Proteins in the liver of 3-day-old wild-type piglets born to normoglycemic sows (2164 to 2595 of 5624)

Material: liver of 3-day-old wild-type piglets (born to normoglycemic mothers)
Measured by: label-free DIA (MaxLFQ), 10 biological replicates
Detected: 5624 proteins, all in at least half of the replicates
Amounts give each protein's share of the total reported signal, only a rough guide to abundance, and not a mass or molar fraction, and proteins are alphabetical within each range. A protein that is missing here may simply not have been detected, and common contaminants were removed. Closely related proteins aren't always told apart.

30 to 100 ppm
AAAS – Aladin WD repeat nucleoporin [F1SFR0]
ABCA6 – ATP binding cassette subfamily A member 6 [I3LPG9]
ABHD10 – Abhydrolase domain containing 10, depalmitoylase [A0A287AL53]
ABHD11 – Abhydrolase domain containing 11 [F1RJM8]
ABHD16A – Alpha/beta hydrolase domain-containing protein 16A [A0A287AWB5]
ACACA – Acetyl-CoA carboxylase 1 [A0A287AU59]
ACAP2 – ArfGAP with coiled-coil, ankyrin repeat and PH domains 2 [A0A287BBP8]
ACE2 – Angiotensin-converting enzyme [K7GLM4]
ACSS1 – Acetyl-coenzyme A synthetase [A0A287AT39]
ACTR1A – Alpha-centractin [F2Z5G5]
ADA2 – Adenosine deaminase 2 [P58780]
ADAM10 – Disintegrin and metalloproteinase domain-containing protein 10 [O77633]
ADPGK – ADP dependent glucokinase [A0A5G2QK01]
ADRM1 – Uncharacterized protein [A0A287BCD1]
AGPAT3 – 1-acyl-sn-glycerol-3-phosphate acyltransferase gamma isoform X1 [B8XTR1]
AIF1 – Allograft inflammatory factor 1 [P81076]
AIP – AH receptor-interacting protein [F1RUZ6]
AKR1E2 – 1,5-anhydro-D-fructose reductase [P82125]
AMDHD2 – N-acetylglucosamine-6-phosphate deacetylase [A0A5G2QBQ8]
ANKS4B – Ankyrin repeat and SAM domain-containing protein 4B [F1RPC7]
ANP32E – Uncharacterized protein [A0A286ZL69]
AP1S1 – AP complex subunit sigma [A0A5G2QSL5]
AP3D1 – AP-3 complex subunit delta [M3VK02]
APOD – Apolipoprotein D [A0A5K1TWC1]
ARFGEF2 – ADP ribosylation factor guanine nucleotide exchange factor 2 [A0A5G2QXW0]
ARGLU1 – Arginine and glutamate rich 1 [A0A5G2RFB3]
ARHGAP35 – Rho GTPase-activating protein 35 [F1RM07]
ARHGEF10L – Rho guanine nucleotide exchange factor 10 like [F1SUQ7]
ARL6IP5 – PRA1 family protein 3 [Q56P28]
ARMC6 – Uncharacterized protein [A0A287BSI6]
ARRB1 – Arrestin beta 1 [A0A5G2RB87]
ATP1B3 – Sodium/potassium-transporting ATPase subunit beta [A0A287B5A2]
ATP2B1 – Plasma membrane calcium-transporting ATPase 1 [P23220]
ATP6V1H – V-type proton ATPase subunit H [Q9TVC1]
ATXN2 – Ataxin 2 [A0A287B833]
ATXN2L – Ataxin 2 like [A0A287AV57]
AUP1 – AUP1 lipid droplet regulating VLDL assembly factor [F1SNV5]
AZU1 – Azurocidin [P80015]
BABAM2 – BRISC and BRCA1-A complex member 2 [A0A287BEJ2]
BAIAP2 – Brain-specific angiogenesis inhibitor 1-associated protein 2 [A0A287BRR9]
BBS4 – RBR-type E3 ubiquitin transferase [I3LD12]
BID – BH3-interacting domain death agonist [Q4JHS0]
BIN1 – Bridging integrator 1 [A0A286ZRI3]
BNIP1 – BCL2 interacting protein 1 [F1SJY7]
BPGM – Phosphoglycerate mutase [A0A286ZQ31]
BPNT1 – 3'(2'), 5'-bisphosphate nucleotidase 1 [A0A287A722]
C12H17orf49 – BPTF-associated chromatin complex component 1 [A0A286ZYN4]
C4A – C4a anaphylatoxin [A0A5G2QCL1]
C6H19orf12 – Chromosome 6 C19orf12 homolog [A0A286ZUM0]
C7H6orf125 – Mitochondrial nucleoid factor 1 [A0A287B747]
C9 – Complement component C9 [A0A287BH90]
CA14 – Carbonic anhydrase 14 [A0A287B0I5]
CASP1 – Caspase-1 [Q9N2I1]
CAVIN1 – Caveolae associated protein 1 [A0A286ZZ97]
CCDC93 – Coiled-coil domain-containing protein 93 [A0A287ATN9]
CD68 – Macrosialin isoform A [F1ST28]
CDH16 – Cadherin 16 [A0A287ALK8]
CDH2 – Cadherin-2 [F1SAM3]
CDK1 – Cell division cycle 2 [C0SW08]
CDKN2AIP – CDKN2A-interacting protein isoform 1 [F1RT10]
CGNL1 – Cingulin like 1 [A0A286ZRZ8]
CHCHD5 – Coiled-coil-helix-coiled-coil-helix domain containing 5 [A0A5G2R578]
CHD4 – DNA helicase [A0A287AAA4]
CHMP3 – Uncharacterized protein [I3LFQ9]
CHMP5 – Uncharacterized protein [F1SE87]
CIAO2B – Cytosolic iron-sulfur assembly component 2B [A0A286ZVK9]
CLDN15 – Claudin [A0A287B7B2]
CLPB – Caseinolytic mitochondrial matrix peptidase chaperone subunit B [A0A286ZU72]
CLU – Clusterin [Q29549]
CNOT1 – CCR4-NOT transcription complex subunit 1 [I3LIC6]
COBLL1 – Cordon-bleu WH2 repeat protein like 1 [A0A286ZK31]
COL12A1 – Collagen type XII alpha 1 chain [A0A5G2QRX0]
COL3A1 – Collagen type III alpha 1 chain [A0A286ZQ85]
COMMD6 – Uncharacterized protein [A0A287AIZ2]
COMTD1 – Catechol O-methyltransferase domain-containing protein 1 [A0A287A5M5]
COQ5 – 2-methoxy-6-polyprenyl-1,4-benzoquinol methylase, mitochondrial [F1RJK0]
COQ6 – Ubiquinone biosynthesis monooxygenase COQ6, mitochondrial [A0A287ASX8]
COQ8A – Atypical kinase COQ8A, mitochondrial [A0A286ZK64]
CORO1A – Coronin [A0A286ZUJ1]
CPB2 – Carboxypeptidase B2 [A0A5G2QH75]
CPN2 – Carboxypeptidase N subunit 2 [I3LF89]
CPQ – Carboxypeptidase Q [A0A287BAK2]
CPSF6 – Cleavage and polyadenylation specificity factor subunit 6 [A0A287A5N6]
CPSF7 – Cleavage and polyadenylation specific factor 7 [A0A286ZTD7]
CRYAB – Alpha-crystallin B chain [Q7M2W6]
CRYBG1 – Crystallin beta-gamma domain containing 1 [A0A5G2QWA5]
CSK – Tyrosine-protein kinase [F1SJ27]
CSNK2A1 – Casein kinase II subunit alpha isoform X1 [A0A5G2R4G4]
CSTF3 – Cleavage stimulation factor subunit 3 [A0A287BQU0]
CTPS1 – CTP synthase [A0A287B3Y5]
DAB1 – DAB adaptor protein 1 [A0A287B001]
DAG1 – Dystroglycan 1 [Q29243]
DARS2 – Aspartyl-tRNA synthetase 2, mitochondrial [A0A286ZWZ5]
DCAF8 – Uncharacterized protein [A0A287ACI8]
DDAH2 – Dimethylargininase [A0A287A5S7]
DDX42 – RNA helicase [F1RSJ7]
DERA – 2-deoxy-D-ribose 5-phosphate aldolase [F1SQY2]
DHRS7 – Dehydrogenase/reductase 7 [F1SSI2]
DIO1 – Type I iodothyronine deiodinase [Q6QN13]
DNAJC1 – DnaJ heat shock protein family (Hsp40) member C1 [I3L6W6]
DNAJC19 – J domain-containing protein [A0A5G2QHE0]
DPP9 – Dipeptidyl peptidase 9 [I3LM79]
DRG1 – Developmentally-regulated GTP-binding protein 1 [F1RPB7]
DUSP3 – Dual specificity protein phosphatase [A0A480UG54]
ECE1 – Endothelin-converting enzyme 1 [A0A5G2RMY7]
ECM1 – Extracellular matrix protein 1 [A0A287BHL7]
EDC4 – Enhancer of mRNA-decapping protein 4 [F1S2J4]
EIF2B2 – Eukaryotic translation initiation factor 2B subunit beta [A0A287ATH2]
EIF2B3 – Eukaryotic translation initiation factor 2B subunit gamma [A0A480PIW7]
EIF2B5 – eIF-2B GDP-GTP exchange factor subunit epsilon [F1SG88]
EIPR1 – EARP and GARP complex-interacting protein 1 [I3LHX0]
ELP2 – Elongator complex protein 2 [A0A5G2QCK5]
ELP3 – Elongator complex protein 3 [A0A287A5Q9]
EMC1 – ER membrane protein complex subunit 1 [A0A5G2QFL4]
ENDOG – Endonuclease [F1RR64]
EPB41 – Protein 4.1 [A0A287A0Y0]
EPB41L5 – Band 4.1-like protein 5 [A0A287A2Z5]
EPN1 – Epsin 1 [A0A286ZY48]
EPS15 – Epidermal growth factor receptor pathway substrate 15 [A0A287BE83]
ERAP2 – Aminopeptidase [A0A5G2RDD5]
ERC1 – ELKS/RAB6-interacting/CAST family member 1 [A0A287BQP9]
ERLEC1 – Endoplasmic reticulum lectin 1 [A0A287B0P2]
ESYT1 – Extended synaptotagmin 1 [A0A5G2R0L8]
FAM234A – Family with sequence similarity 234 member A [F1RGX2]
FBLN2 – Fibulin-2 isoform a [F1SPG5]
FBLN5 – Fibulin-5 [A0A287B4E8]
FBXO7 – F-box protein 7 [A0A288CFY2]
FCN2 – Ficolin-2 [Q29041]
FEN1 – Flap endonuclease 1 [F1RKS3]
FIP1L1 – FIP1-like 1 protein [A0A286ZNR6]
FKBP10 – Peptidylprolyl isomerase [F1S0M9]
FLOT1 – Flotillin-1 [Q767L6]
FLOT2 – Flotillin [A0A287ALN0]
FMO5 – Flavin-containing monooxygenase [F1SDB7]
FNDC3B – Fibronectin type III domain containing 3B [F1SH12]
FOLR1 – Folate_rec domain-containing protein [A0A287BLX2]
FUBP3 – Uncharacterized protein [F1S0X8]
GALK2 – Uncharacterized protein [A0A287B060]
GAR1 – H/ACA ribonucleoprotein complex subunit [I3LVQ6]
GBA2 – Non-lysosomal glucosylceramidase [F1STB6]
GEMIN5 – Gem nuclear organelle associated protein 5 [A0A286ZWZ7]
GNAQ – Guanine nucleotide-binding protein G(q) subunit alpha [Q2PKF4]
GNG2 – Guanine nucleotide-binding protein subunit gamma [A0A5G2QEX0]
GOLGA2 – GOLGA2L5 domain-containing protein [A0A5G2QR08]
GOLGA5 – Golgin subfamily A member 5 [F1SD67]
GOLM2 – Golgi membrane protein 2 [A0A5G2R207]
GON7 – EKC/KEOPS complex subunit GON7 [P0C8B5]
GPRC5C – G protein-coupled receptor class C group 5 member C [A0A286ZX63]
GPX7 – Glutathione peroxidase [A0A287A2G6]
GSK3B – Glycogen synthase kinase-3 beta [A0A5K1UHY0]
GYG1 – Glycogenin 1 [A0A286ZUI9]
HACL1 – 2-hydroxyacyl-CoA lyase 1 [A0A5G2QH61]
HDAC6 – Histone deacetylase 6 [A0A286ZT11]
HDHD5 – Haloacid dehalogenase like hydrolase domain containing 5 [A0A5G2QYJ0]
HGFAC – HGF activator [F1S8N1]
HIKESHI – Protein Hikeshi [I3LNC7]
HK1 – Hexokinase [A0A287A1G6]
HPF1 – Uncharacterized protein [A0A287BBV0]
HS1BP3 – HCLS1 binding protein 3 [A0A286ZXF2]
HSD17B7 – 3-keto-steroid reductase [A0A5G2QGH2]
HSPBP1 – HSPA (Hsp70) binding protein 1 [F1RMR6]
HYKK – Hydroxylysine kinase [F1RKU6]
IFI35 – Interferon induced protein 35 [I3LGI4]
INF2 – Uncharacterized protein [A0A286ZUJ0]
IRAK3 – Interleukin 1 receptor associated kinase 3 [A0A5G2QF58]
ISCA1 – Fe-S_biosyn domain-containing protein [F1S4I3]
ISCA2 – Iron-sulfur cluster assembly 2 [A0A5G2RC38]
ISG15 – ISG15 ubiquitin like modifier [A0A287AB58]
ITGB2 – Integrin beta-2 [P53714]
ITGB5 – Integrin beta [A0A287AZ66]
KBTBD11 – Kelch repeat and BTB domain containing 11 [I3LS86]
KBTBD6 – Kelch repeat and BTB domain-containing protein 6 [A0A287BCU8]
KRAS – GTPase KRas isoform X2 [A0A287B854]
LAD1 – Ladinin 1 [A0A287BSQ4]
LAMB1 – Laminin subunit beta 1 [F1SAE9]
LAMC1 – Laminin subunit gamma 1 [F1S663]
LANCL2 – LanC like 2 [A0A287A9G0]
LARS2 – Leucyl-tRNA synthetase [A0A5G2R8T0]
LGALS2 – Galectin-2 [Q29373]
LHPP – Phospholysine phosphohistidine inorganic pyrophosphate phosphatase [A0A480STU2]
LIMS1 – LIM and senescent cell antigen-like-containing domain protein [A0A287BG02]
LLGL2 – LLGL scribble cell polarity complex component 2 [A0A287B150]
LMO7 – LIM domain 7 [A0A287A1Q6]
LOC100513346 – Coronin [A0A5G2R8I5]
LOC100516390 – AAA domain-containing protein [A0A287BGU4]
LOC100522401 – CAP-ZIP_m domain-containing protein [A0A5G2QJ50]
LOC100525572 – Ig-like domain-containing protein [A0A5G2QZG3]
LOC102167410 – 5-formyltetrahydrofolate cyclo-ligase [A0A287BMU8]
LOC110255953 – Beta_elim_lyase domain-containing protein [A0A286ZKS7]
LONP2 – Lon protease homolog 2, peroxisomal [F1REY1]
LSR – Lipolysis stimulated lipoprotein receptor [F1RM78]
LYPLAL1 – Lysophospholipase like 1 [A0A480K5P1]
LZTFL1 – Leucine zipper transcription factor-like protein 1 [F1SNZ1]
MAD2L1 – Mitotic arrest deficient 2 like 1 [A0A286ZJ52]
MAP2K2 – Dual specificity mitogen-activated protein kinase kinase 2 [K7GPS0]
MAPK14 – Mitogen-activated protein kinase 14 [A0A5G2R9K2]
MARCKSL1 – MARCKS like 1 [A0A287B4N8]
MBLAC1 – Metallo-beta-lactamase domain-containing protein 1 [A0A5G2R1J3]
MEMO1 – Mediator of ErbB2-driven cell motility 1 [F2Z5F8]
METAP1 – Methionine aminopeptidase [A0A480L5Q2]
MFN2 – Mitofusin 2 [A0A287BLE2]
MIA2 – CTAGE family member 5 isoform 8 [F1SIR4]
MLYCD – Malonyl-CoA decarboxylase [D2D0E6]
MMAB – Corrinoid adenosyltransferase [A0A5G2Q8H3]
MOBKL3 – MOB family member 4, phocein [A0A5G2QZR9]
MOV10 – RNA helicase [F1SBP9]
MPP1 – 55 kDa erythrocyte membrane protein [K7GP41]
MRPL1 – Uncharacterized protein [A0A287AF82]
MRPL11 – Mitochondrial ribosomal protein L11 [A0A5G2R0I7]
MRPL14 – 39S ribosomal protein L14, mitochondrial isoform c [A0A287A0C3]
MRPL37 – 39S ribosomal protein L37, mitochondrial [A0A287BIV6]
MRPL47 – Mitochondrial ribosomal protein L47 [F1SGC7]
MRPS10 – 28S ribosomal protein S10, mitochondrial [A0A5G2R184]
MRPS18B – Small ribosomal subunit protein mS40 [Q767K8]
MRPS23 – Mitochondrial ribosomal protein S23 [A0A5G2RMZ2]
MRPS27 – Uncharacterized protein [A0A5G2R1I0]
MRPS28 – 28S ribosomal protein S28, mitochondrial [A0A0M3KL56]
MRPS7 – 28S ribosomal protein S7, mitochondrial [A0A286ZJ25]
MRPS9 – 28S ribosomal protein S9, mitochondrial [I3LU08]
MRRF – Mitochondrial ribosome recycling factor [F1SLQ7]
MSH6 – DNA mismatch repair protein [A0A5G2R8F1]
MSMO1 – Methylsterol monooxygenase 1 [Q6UGB2]
MT-ND2 – NADH-ubiquinone oxidoreductase chain 2 [O79875]
MTHFR – Methylenetetrahydrofolate reductase [A0A286ZMK3]
MTREX – Exosome RNA helicase MTR4 [F1SLL6]
NAA10 – N-alpha-acetyltransferase 10, NatA catalytic subunit [K7GKC7]
NAA50 – N-acetyltransferase domain-containing protein [A0A287ACR8]
NBAS – NBAS subunit of NRZ tethering complex [F1SCR9]
NCEH1 – Neutral cholesterol ester hydrolase 1 [A0A287A310]
NCKAP1 – NCK associated protein 1 [A0A287AJY4]
NDRG1 – N-myc downstream-regulated gene 1 protein [A0A287BKE2]
NDUFAF7 – Protein arginine methyltransferase NDUFAF7 [A0A5G2QDK9]
NECAP2 – Adaptin ear-binding coat-associated protein 2 isoform 1 [F1SUS2]
NEDD8 – Ubiquitin-like protein NEDD8 [A0A287AE63]
NEK7 – NIMA related kinase 7 [A0A287BE42]
NEU1 – Sialidase-1 [A5PF10]
NFKBIB – NF-kappa-B inhibitor beta isoform 1 [A0A480P7E9]
NGLY1 – N-glycanase 1 [A0A286ZZ05]
NHP2 – Ribonucloprotein [A0A287BMH8]
NIF3L1 – NIF3-like protein 1 [A0A287ASH3]
NMI – N-myc and STAT interactor [I3LKY5]
NNMT – Nicotinamide N-methyltransferase [Q06AV1]
NOLC1 – Nucleolar and coiled-body phosphoprotein 1 [F1S8T1]
NPC2 – NPC intracellular cholesterol transporter 2 [O97763]
NPEPL1 – Aminopeptidase-like 1 [A5GFT5]
NRDC – Nardilysin convertase [A0A287AAA2]
NT5C3A – 5'-nucleotidase [A0A287A1I0]
NT5E – Ecto-5'-nucleotidase [K7GSR6]
NTPCR – Cancer-related nucleoside-triphosphatase isoform 1 [F1RGU8]
NUDT12 – NAD-capped RNA hydrolase NUDT12 [A0A481AWD4]
NUMA1 – Nuclear mitotic apparatus protein 1 [A0A287BP49]
NUP210 – Nucleoporin 210 [A0A287ALQ1]
NUP98 – Nuclear pore complex protein Nup96 [A0A5G2QXP2]
OAS1 – 2'-5'-oligoadenylate synthase 1 [Q29599]
OCRL – Phosphoinositide 5-phosphatase [A0A5G2Q822]
OGA – O-GlcNAcase [A0A287ATD4]
OPTN – Optineurin [Q7YS99]
OS9 – OS9 endoplasmic reticulum lectin [A0A287A8P0]
OSBPL9 – Oxysterol-binding protein [A0A286ZSZ5]
P4HA1 – Procollagen-proline 4-dioxygenase [A0A5G2R790]
PAAF1 – Uncharacterized protein [A0A286ZYH8]
PAFAH1B2 – Platelet activating factor acetylhydrolase 1b catalytic subunit 2 [A0A287ALL0]
PAIP1 – MIF4G domain-containing protein [A0A287AHU1]
PALM – Paralemmin-1 [Q2MJV8]
PDCL3 – Phosducin like 3 [A0A287AK42]
PDE12 – 2',5'-phosphodiesterase 12 isoform 1 [F1SGK9]
PELO – Protein pelota homolog [F2Z5N9]
PEX14 – Peroxin-14 [A0A286ZLS4]
PEX5 – Peroxisomal targeting signal 1 receptor [A0A287ADM4]
PFDN5 – Uncharacterized protein [A0A287A0Y1]
PIK3AP1 – Phosphoinositide-3-kinase adaptor protein 1 [A0A286ZSM8]
PIN4 – Peptidyl-prolyl cis-trans isomerase [A0A5G2QAJ6]
PITHD1 – PITH domain containing 1 [I3L9H4]
PKN2 – Protein kinase C [A0A286ZLF6]
PKP2 – Plakophilin 2 [A0A5G2R2I1]
PLBD2 – Phospholipase B-like [F1RKC7]
PLCD1 – Phosphoinositide phospholipase C [I3L7K2]
PLEKHF2 – Pleckstrin homology and FYVE domain containing 2 [A0A287ASA9]
PLOD3 – Procollagen-lysine 5-dioxygenase [I3LA84]
PLP2 – MARVEL domain-containing protein [F1RW43]
PLSCR1 – Phospholipid scramblase [A0A286ZUA7]
PML – PML nuclear body scaffold [A0A287AZS0]
PNN – Pinin [A0A286ZVE3]
POLR2A – DNA-directed RNA polymerase subunit [A0A5G2RA15]
PPIE – Peptidyl-prolyl cis-trans isomerase E [F1SV03]
PPM1A – Protein phosphatase, Mg2+/Mn2+ dependent 1A [A0A286ZNX8]
PPM1G – Protein phosphatase, Mg2+/Mn2+ dependent 1G [A0A287B700]
PPME1 – Protein phosphatase methylesterase 1 [A0A5G2R744]
PPP1R12A – Protein phosphatase 1 regulatory subunit [A0A5G2R8E1]
PPP2R5A – Serine/threonine-protein phosphatase 2A 56 kDa regulatory subunit [F1S2V7]
PPP2R5D – Serine/threonine-protein phosphatase 2A 56 kDa regulatory subunit [A0A287BGB1]
PPP3R1 – Uncharacterized protein [A0A287A0I0]
PPP4C – Serine/threonine-protein phosphatase [M3VK32]
PPP6R3 – Protein phosphatase 6 regulatory subunit 3 [A0A287AJG5]
PRKAB1 – 5'-AMP-activated protein kinase subunit beta-1 [P80387]
PRPF31 – Pre-mRNA-processing factor 31 [A0A287AMS8]
PSMF1 – Proteasome inhibitor PI31 subunit [A0A287ALF9]
PTCD3 – Pentatricopeptide repeat domain 3 [A0A5G2Q7W5]
PTGES2 – Microsomal prostaglandin E synthase 2 [F1RRY6]
PTPN1 – Tyrosine-protein phosphatase non-receptor type [A0A287BAQ6]
PTPN11 – Tyrosine-protein phosphatase non-receptor type [A0A480ERB4]
PTPN6 – Tyrosine-protein phosphatase non-receptor type [I3LKA3]
PUM1 – Pumilio RNA binding family member 1 [F1STL2]
PXMP2 – Uncharacterized protein [A0A286ZM41]
PYCR1 – Pyrroline-5-carboxylate reductase [A0A287A0V6]
PYROXD2 – Pyridine nucleotide-disulphide oxidoreductase domain 2 [F1S8W9]
RAB10 – RAB10, member RAS oncogene family [F2Z5F2]
RAB27B – Small monomeric GTPase [A0A286ZTH5]
RALB – Small monomeric GTPase [I3LV17]
RANBP6 – RAN binding protein 6 [F1SMM3]
RAPH1 – Uncharacterized protein [A0A5G2RDJ9]
RARRES2 – Chemerin [B0LUW3]
RCN2 – Reticulocalbin 2 [A0A5G2QY21]
RCN3 – Reticulocalbin 3 [I3LMU6]
RDH13 – Retinol dehydrogenase 13 [A0A286ZWN9]
RHOC – Ras homolog family member C [A0A5G2QN15]
RHOT1 – Mitochondrial Rho GTPase [A0A286ZWW1]
RIPK3 – Receptor-interacting serine/threonine kinase 3 [F1SGQ6]
RPA3 – Replication protein A3 [I3LFZ2]
RPIA – Ribose-5-phosphate isomerase [A2TLM1]
RRAS – RAS related [F1RHW4]
RUFY1 – RUN and FYVE domain containing 1 [A0A5G2QEU1]
SAFB2 – Scaffold attachment factor B2 [A0A286ZQ76]
SCFD2 – Sec1 family domain containing 2 [I3LLV8]
SEC16B – Protein transport protein sec16 [A0A286ZXB1]
SELENOF – Selenoprotein F [A1Z623]
SEPHS2 – Selenide, water dikinase 2 [A1YIZ1]
SERPINA5 – Plasma serine protease inhibitor preproprotein [A0A480P2B4]
SERPINF1 – Serpin family F member 1 [A0A287AYJ8]
SF3A3 – Splicing factor 3A subunit 3 isoform 1 [F1SV40]
SF3B4 – Splicing factor 3b subunit 4 [F1SDG0]
SFXN5 – Sidoreflexin [F1SLF2]
SGSH – N-sulfoglucosamine sulfohydrolase [F1RZ89]
SGSM2 – L-serine ammonia-lyase [A0A287B5K7]
SGTB – Small glutamine rich tetratricopeptide repeat containing beta [A0A286ZNJ9]
SH3BGRL – SH3 domain binding glutamate rich protein like [F1S1R4]
SH3BGRL2 – SH3 domain binding glutamate rich protein like 2 [A0A5G2R9U8]
SHTN1 – Shootin-1 [F1S4S1]
SIRT2 – Sirtuin 2 [A0A287B4T1]
SIRT5 – NAD-dependent protein deacylase sirtuin-5, mitochondrial [A0A287AF07]
SKIV2L – Ski2 like RNA helicase [F1RQW4]
SLC12A7 – Solute carrier family 12 member 7 [A0A287BQE2]
SLC22A18 – Solute carrier family 22 member 18 [A0A5G2QPZ1]
SLC38A3 – Solute carrier family 38 member 3 [A0A480TWG2]
SLC39A14 – Uncharacterized protein [A0A287AN14]
SLC3A2 – Solute carrier family 3 member 2 [A0A5G2RCQ0]
SLC4A1 – Anion exchange protein [K7GR72]
SMAP1 – Small ArfGAP 1 [A0A286ZRC5]
SMC2 – Structural maintenance of chromosomes protein [F1SRP0]
SMPD1 – Sphingomyelin phosphodiesterase [F1RMN6]
SMYD5 – SET and MYND domain-containing protein 5 [A0A287B595]
SNRPB2 – U1 small nuclear ribonucleoprotein A [Q06A96]
SNW1 – SNW domain-containing protein 1 [I3L897]
SNX17 – Sorting nexin-17 [A0A5G2R118]
SNX18 – Sorting nexin 18 [A0A286ZLS9]
SNX9 – Sorting nexin [A0A287AHV7]
SOD3 – Superoxide dismutase [I3LUD1]
SRP14 – Signal recognition particle 14 kDa protein [F1SS29]
SRRM1 – Serine and arginine repetitive matrix 1 [A0A287AV47]
SRSF10 – Serine and arginine rich splicing factor 10 [A0A287B770]
SRSF5 – Serine and arginine rich splicing factor 5 [A0A286ZX74]
ST3GAL1 – CMP-N-acetylneuraminate-beta-galactosamide-alpha-2,3-sialyltransferase 1 [Q02745]
STAT6 – Signal transducer and activator of transcription [E5F1H4]
STK24 – Serine/threonine kinase 24 [A0A287B0C4]
STUB1 – STIP1 homology and U-box containing protein 1 [A0A287BGG6]
STX18 – Syntaxin-18 [A0A286ZVN3]
STXBP2 – Syntaxin-binding protein 2 [Q29268]
STXBP3 – Uncharacterized protein [F1S580]
SULT1C2 – Sulfotransferase [I3L9A0]
SUN2 – Sad1 and UNC84 domain containing 2 [A0A286ZN31]
SUOX – Sulfite oxidase [F1SPH2]
SUPV3L1 – ATP-dependent RNA helicase SUPV3L1, mitochondrial [F1SUG1]
SYAP1 – Synapse-associated protein 1 [A0A287AX76]
SYNJ2BP – PDZ domain-containing protein [F1S4A6]
TAF15 – TATA-box binding protein associated factor 15 [A0A5G2RGR9]
TANGO2 – Transport and golgi organization 2 homolog [A0A5G2QMW4]
TAPT1 – Transmembrane anterior posterior transformation 1 [I3L7J1]
TATDN1 – TatD DNase domain containing 1 [K7GLH4]
TBCB – Cytoskeleton-associated protein 1 [Q8HXL4]
TBCD – Tubulin-specific chaperone D [F1RZZ1]
TCERG1 – Transcription elongation regulator 1 [A0A286ZQH3]
TECTA – Ubiquitin-like domain-containing protein [I3LUG6]
TES – Testin [Q2QLE3]
TFR2 – Transferrin receptor 2 [A0A5G2Q7U7]
THNSL2 – Threonine synthase-like 2 [I3L5P4]
THUMPD1 – THUMP domain containing 1 [I3LLD6]
THYN1 – Thymocyte nuclear protein 1 [A0A5G2RAH1]
TIMM17B – Mitochondrial import inner membrane translocase subunit TIM17 [A0A5G2R0D0]
TMEM11 – Transmembrane protein 11 [A0A286ZWB1]
TMEM115 – Transmembrane protein 115 [F1SJ20]
TMEM135 – Transmembrane protein 135 [A0A287A2W6]
TMEM19 – Ras-related protein Rab-21 [A0A287A4W6]
TMEM30A – Cell cycle control protein [A0A287A5T0]
TNPO2 – Transportin 2 [F1SEX5]
TNS1 – Uncharacterized protein [A0A5G2QNI3]
TNS3 – Tensin 3 [A0A287ANH5]
TOMM5 – Mitochondrial import receptor subunit TOM5 [F1ST72]
TOP2A – DNA topoisomerase 2-alpha [O46374]
TOR1AIP1 – Torsin 1A interacting protein 1 [A0A287AHM8]
TPK1 – Thiamine pyrophosphokinase [A0A287B5Z9]
TPRKB – TP53RK binding protein [A0A5G2QUU9]
TRAPPC5 – Trafficking protein particle complex subunit 5 [F1SCJ1]
TRIM3 – Tripartite motif containing 3 [A0A5G2QJ85]
TWF2 – Twinfilin actin binding protein 2 [A0A5G2Q7I8]
TXLNA – Taxilin alpha [A0A286ZTU8]
UBE2G2 – Ubiquitin conjugating enzyme E2 G2 [I3LJ21]
UBE2O – Ubiquitin conjugating enzyme E2 O [A0A287B778]
UBE2R2 – Ubiquitin conjugating enzyme E2 R2 [A0A287B207]
UBE3A – Ubiquitin-protein ligase E3A [F1SNS1]
UBR4 – Ubiquitin protein ligase E3 component n-recognin 4 [F1SUQ5]
UBTF – Uncharacterized protein [A0A286ZVU7]
ULK3 – Serine/threonine-protein kinase ULK3 [A0A287A369]
USE1 – USE1-like protein [A0A5G2QQB1]
USP24 – Ubiquitinyl hydrolase 1 [I3LGC6]
USP7 – Ubiquitin carboxyl-terminal hydrolase 7 [F1RKZ6]
VNN1 – Pantetheinase [Q9BDJ5]
VPS13C – Vacuolar protein sorting 13 homolog C [A0A5G2QD22]
VPS45 – Vacuolar protein sorting 45 homolog [A0A287APK1]
WASF2 – Wiskott-Aldrich syndrome protein family member [A0A5K1VSC0]
WBP11 – WW domain-binding protein 11 [A0A5G2QEI2]
WBP2 – WW domain binding protein 2 [A0A5G2RCN8]
WDFY1 – WD repeat and FYVE domain containing 1 [A0A287AXD6]
XPOT – Exportin-T [A0A287A547]
XRN2 – 5'-3' exoribonuclease [F1SAU5]
YARS2 – Tyrosine--tRNA ligase [I3LRC4]
YKT6 – Uncharacterized protein [A0A287A140]
ZBTB8OS – Protein archease [I3L7E1]
ZC3HAV1 – Zinc finger CCCH-type antiviral protein 1 isoform 1 [A0A286ZZJ3]
ZFR – Zinc finger RNA binding protein [I3L598]
ZNF326 – Uncharacterized protein [A0A287BHC7]
ZPR1 – Uncharacterized protein [F6QAP8]
ZW10 – Zw10 kinetochore protein [A0A5G2QJS6]